== Protein content of native injectable platelet-rich fibrin from healthy human donors ==

Injectable platelet-rich fibrin (i-PRF) is an autologous platelet concentrate. It is made by briefly spinning venous blood at low speed in tubes without anticoagulant, which leaves a platelet- and leukocyte-enriched plasma layer that later clots into fibrin. This is the native, unprinted concentrate, analysed as a reference for the same material loaded into an alginate/cellulose hydrogel bioink for 3D printing.

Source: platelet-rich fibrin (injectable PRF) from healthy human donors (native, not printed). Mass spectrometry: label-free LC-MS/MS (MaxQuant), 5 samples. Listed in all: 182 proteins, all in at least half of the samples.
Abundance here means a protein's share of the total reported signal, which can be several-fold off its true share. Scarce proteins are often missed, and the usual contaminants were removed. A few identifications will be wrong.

Gene	Protein	Share (ppm)	Detected in
ALB	Albumin	810000	5/5
TF	Serotransferrin	24000	5/5
APOA1	Apolipoprotein A-I	19000	5/5
A2M	Alpha-2-macroglobulin	13000	5/5
IGHA1	Immunoglobulin heavy constant alpha 1	12000	5/5
ACTB	Actin, cytoplasmic 1	9500	5/5
HP	Haptoglobin	9200	5/5
HPX	Hemopexin	7100	5/5
IGHG1	Immunoglobulin gamma-1 heavy chain	6600	5/5
APOA2	Apolipoprotein A-II	6600	5/5
GC	Vitamin D-binding protein	4900	5/5
C3	Complement C3	4500	5/5
IGLC3	Immunoglobulin lambda constant 3	4300	5/5
IGKC	Immunoglobulin kappa constant	3800	5/5
PLG	Plasminogen	2900	5/5
APOH	Beta-2-glycoprotein 1	2800	5/5
IGHM	Immunoglobulin heavy constant mu	2600	5/5
ITGA2B	Integrin alpha-IIb	2500	5/5
AHSG	Alpha-2-HS-glycoprotein	2000	5/5
THBS1	Thrombospondin-1	2000	5/5
FLNA	Filamin-A	1900	5/5
F2	Prothrombin	1900	5/5
ORM1	Alpha-1-acid glycoprotein 1	1800	5/5
APOA4	Apolipoprotein A-IV	1800	5/5
SERPINA1	Alpha-1-antitrypsin	1700	5/5
TTR	Transthyretin	1600	5/5
A1BG	Alpha-1B-glycoprotein	1600	5/5
CFH	Complement factor H	1600	5/5
ITGB3	Integrin beta-3	1500	5/5
TLN1	Talin-1	1500	5/5
PPBP	Platelet basic protein	1300	5/5
KNG1	Kininogen-1	1300	5/5
CP	Ceruloplasmin	1100	5/5
CFB	Complement factor B	980	5/5
CLU	Clusterin	960	5/5
C4B	Complement C4-B	950	5/5
FGA	Fibrinogen alpha chain	900	5/5
ITIH2	Inter-alpha-trypsin inhibitor heavy chain H2	900	5/5
TPM4	Tropomyosin alpha-4 chain	870	5/5
LPA	Apolipoprotein(a)	860	5/5
HBA1	Hemoglobin subunit alpha	760	5/5
APOB	Apolipoprotein B-100	740	5/5
HBB	Hemoglobin subunit beta	730	5/5
SERPINA3	Alpha-1-antichymotrypsin	710	5/5
GSN	Gelsolin	700	5/5
IGHG3	Immunoglobulin heavy constant gamma 3	700	5/5
APOC3	Apolipoprotein C-III	690	5/5
VTN	Vitronectin	680	5/5
MYH9	Myosin-9	640	5/5
PF4	Platelet factor 4	620	5/5
YWHAZ	14-3-3 protein zeta/delta	620	5/5
PON1	Serum paraoxonase/arylesterase 1	570	5/5
AMBP	Protein AMBP	570	5/5
IGHG2	Immunoglobulin heavy constant gamma 2	540	5/5
APOD	Apolipoprotein D	500	5/5
ITIH1	Inter-alpha-trypsin inhibitor heavy chain H1	480	5/5
ITIH4	Inter-alpha-trypsin inhibitor heavy chain H4	390	5/5
SERPINC1	Antithrombin-III	390	5/5
APOE	Apolipoprotein E	320	5/5
PFN1	Profilin-1	290	5/5
ACTN1	Alpha-actinin-1	290	5/5
C4BPA	C4b-binding protein alpha chain	280	5/5
AGT	Angiotensinogen	280	5/5
FBLN1	Fibulin-1	250	5/5
ORM2	Alpha-1-acid glycoprotein 2	240	5/5
PGLYRP2	N-acetylmuramoyl-L-alanine amidase	240	5/5
AFM	Afamin	240	5/5
IGHA2	Immunoglobulin alpha-2 heavy chain	240	5/5
MYL6	Myosin light polypeptide 6	220	5/5
PROS1	Vitamin K-dependent protein S	190	5/5
FERMT3	Fermitin family homolog 3	170	5/5
VWF	von Willebrand factor	170	5/5
RBP4	Retinol-binding protein 4	160	5/5
SERPINF1	Pigment epithelium-derived factor	160	5/5
TTN	Titin	160	5/5
FGG	Fibrinogen gamma chain	150	5/5
C1S	Complement C1s subcomponent	150	5/5
CFL1	Cofilin-1	150	5/5
GP1BB	Platelet glycoprotein Ib beta chain	150	5/5
GAPDH	Glyceraldehyde-3-phosphate dehydrogenase	150	5/5
RAP1BL/RAP1B/RAP1A	Ras-related protein Rap-1b-like protein	140	5/5
VCL	Vinculin	140	5/5
HRG	Histidine-rich glycoprotein	130	5/5
SERPING1	Plasma protease C1 inhibitor	130	5/5
CD5L	CD5 antigen-like	120	5/5
SERPINF2	Alpha-2-antiplasmin	110	5/5
CFHR1/CFHR2	Complement factor H-related protein 1	110	5/5
ACTA1/ACTC1/ACTG2/…	Actin, alpha skeletal muscle	110	5/5
ENO1	Alpha-enolase	110	5/5
APOC2	Apolipoprotein C-II	100	5/5
JCHAIN	Immunoglobulin J chain	100	5/5
F12	Coagulation factor XII	97	5/5
HSPA8	Heat shock cognate 71 kDa protein	89	5/5
CFI	Complement factor I	84	5/5
PKM	Pyruvate kinase PKM	83	5/5
CYLC1	Cylicin-1	80	5/5
MYL12A/MYL12B	Myosin regulatory light chain 12A	79	5/5
F13A1	Coagulation factor XIII A chain	69	5/5
CAP1	Adenylyl cyclase-associated protein 1	69	5/5
CPN2	Carboxypeptidase N subunit 2	67	5/5
SERPINA6	Corticosteroid-binding globulin	66	5/5
F13B	Coagulation factor XIII B chain	65	5/5
KLKB1	Plasma kallikrein	65	5/5
C8A	Complement component C8 alpha chain	64	5/5
SAA4	Serum amyloid A-4 protein	63	5/5
PPIA	Peptidyl-prolyl cis-trans isomerase A	59	5/5
C5	Complement C5	59	5/5
APCS	Serum amyloid P-component	58	5/5
YWHAH	14-3-3 protein eta	57	5/5
ITGB1	Integrin beta-1	57	5/5
MMRN1	Multimerin-1	57	5/5
F5	Coagulation factor V	56	5/5
C2	Complement C2	55	5/5
GP9	Platelet glycoprotein IX	50	5/5
TMSB4X	Thymosin beta-4	50	5/5
GP1BA	Platelet glycoprotein Ib alpha chain	49	5/5
CD9	CD9 antigen	49	5/5
HSPA5	Endoplasmic reticulum chaperone BiP	48	5/5
TPM3/TPM1	Tropomyosin alpha-3 chain	44	5/5
C8G	Complement component C8 gamma chain	44	5/5
IGKV3-20/IGKV3D-20	Immunoglobulin kappa variable 3-20	43	5/5
C6	Complement component C6	42	5/5
ACTR3	Actin-related protein 3	41	5/5
LRG1	Leucine-rich alpha-2-glycoprotein	38	5/5
HSPA6	Heat shock 70 kDa protein 6	38	5/5
C1R	Complement C1r subcomponent	37	5/5
HLA-A/HLA-H/HLA-C	HLA class I histocompatibility antigen, A alpha chain	37	5/5
CLIC1	Chloride intracellular channel protein 1	36	5/5
PECAM1	Platelet endothelial cell adhesion molecule	34	5/5
CALR	Calreticulin	34	5/5
PRDX6	Peroxiredoxin-6	34	5/5
ATP5F1B	ATP synthase F(1) complex subunit beta, mitochondrial	33	5/5
GNAQ	Guanine nucleotide-binding protein G(q) subunit alpha	30	5/5
ALDOA	Fructose-bisphosphate aldolase A	29	5/5
FGB	Fibrinogen beta chain	29	5/5
PDIA6	Protein disulfide-isomerase A6	29	5/5
LTBP1	Latent-transforming growth factor beta-binding protein 1	28	5/5
B2M	Beta-2-microglobulin	28	5/5
C9	Complement component C9	28	5/5
CORO1C	Coronin-1C	27	5/5
SERPINA4	Kallistatin	27	5/5
LUM	Lumican	24	5/5
WDR1	WD repeat-containing protein 1	24	5/5
SH3BGRL3	SH3 domain-binding glutamic acid-rich-like protein 3	24	5/5
ATP2A3	Sarcoplasmic/endoplasmic reticulum calcium ATPase 3	24	5/5
SELP	P-selectin	24	5/5
STOM	Stomatin	23	5/5
IGFALS	Insulin-like growth factor-binding protein complex acid labile subunit	22	5/5
HPR	Haptoglobin-related protein	22	5/5
GNAI2	Guanine nucleotide-binding protein G(i) subunit alpha-2	22	5/5
CLTC	Clathrin heavy chain 1	21	5/5
CANX	Calnexin	21	5/5
CD36	Platelet glycoprotein 4	21	5/5
HSP90B1	Endoplasmin	20	5/5
GSTP1	Glutathione S-transferase P	20	5/5
PARVB	Beta-parvin	19	5/5
C7	Complement component C7	18	5/5
ARPC1B	Actin-related protein 2/3 complex subunit 1B	18	5/5
EFEMP1	EGF-containing fibulin-like extracellular matrix protein 1	18	5/5
CYB5R3	NADH-cytochrome b5 reductase 3	17	5/5
TUBA4A/TUBA1B/TUBA3D/…	Tubulin alpha-4A chain	17	5/5
CAVIN2	Caveolae-associated protein 2	17	5/5
TAGLN2	Transgelin-2	17	5/5
CLEC3B	Tetranectin	16	5/5
IGHG4	Immunoglobulin heavy constant gamma 4	16	5/5
PRDX3	Thioredoxin-dependent peroxide reductase, mitochondrial	16	5/5
VCP	Transitional endoplasmic reticulum ATPase	15	5/5
PLEK	Pleckstrin	15	5/5
PDIA3	Protein disulfide-isomerase A3	14	5/5
IGLC1/IGLL5	Immunoglobulin lambda-1 light chain	13	5/5
YWHAG	14-3-3 protein gamma	12	5/5
LDHB	L-lactate dehydrogenase B chain	11	5/5
GNB1	Guanine nucleotide-binding protein G(I)/G(S)/G(T) subunit beta-1	10	4/5
TBXAS1	Thromboxane-A synthase	9.7	5/5
ITGA6	Integrin alpha-6	9.4	5/5
LDHA/LDHAL6A/LDHC	L-lactate dehydrogenase A chain	9.1	5/5
CPB2	Carboxypeptidase B2	8.2	5/5
FN1	Fibronectin	8	5/5
GDI2/GDI1	Rab GDP dissociation inhibitor beta	7.8	5/5
ACTG1	Actin, cytoplasmic 2	7.8	5/5
C4A	Complement C4-A	7.3	5/5
IGHD	Immunoglobulin delta heavy chain	4.5	5/5

Plasma proteins lead the list, including albumin, transferrin, apolipoproteins, immunoglobulins and complement, as expected for a concentrate that is largely plasma. Platelet proteins such as integrin alpha-IIb and beta-3, thrombospondin-1, filamin-A, talin-1, platelet basic protein and platelet factor 4 are also present. Hemoglobin subunits point to some carryover of red cells from the blood draw. Values are each protein's share of total measured protein intensity, not absolute amounts. The i-PRF came from three donors, so the five replicates are not five independent individuals.